# Immunoglobulin heavy constant gamma 2A (Ighg2a), Mus musculus

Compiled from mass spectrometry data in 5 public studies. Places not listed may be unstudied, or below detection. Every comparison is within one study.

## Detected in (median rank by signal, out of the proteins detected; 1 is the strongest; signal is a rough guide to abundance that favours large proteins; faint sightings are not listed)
- synovial fluid cells  #330 of 3100 (1 study)
- frontal cortex  #1700 of 4200 (1 study)
- cortical thymic epithelial cells  #1800 of 2900 (1 study)

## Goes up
- malaria-associated ARDS at 7 days post-infection vs uninfected control — serum of adult male DBA/2 mice — 8.6-fold (n=4)
- malaria-associated ARDS at 9 days post-infection vs uninfected control — serum of adult male DBA/2 mice — 44-fold (n=4)
- malaria-associated ARDS at 7 days post-infection vs uninfected control — DTT/ACN-treated serum of adult male DBA/2 mice — 5.2-fold (n=4)
- malaria-associated ARDS at 9 days post-infection vs uninfected control — DTT/ACN-treated serum of adult male DBA/2 mice — 38-fold (n=4); this study has 2 more such comparisons

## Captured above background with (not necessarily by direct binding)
- anti-TPR IP vs control rabbit serum IP — immunoprecipitates from wild-type E16.5 foetal testes of mice — 2.4-fold (n=3)